**IG c220_light_IGKV2D-29_IGKJ1 (A0A5C2GX14) in Homo sapiens**

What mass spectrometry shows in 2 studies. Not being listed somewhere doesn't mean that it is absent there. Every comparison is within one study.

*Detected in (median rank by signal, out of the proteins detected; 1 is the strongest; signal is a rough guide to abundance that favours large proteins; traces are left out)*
breast  no. 1800 of 7300 (1 study)
thrombus  no. 1000 of 2300 (1 study)

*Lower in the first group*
surgically resected breast tissue from patients with triple-negative breast cancer; triple-negative breast tumor vs matched adjacent non-tumor tissue: 3.8x (n=9)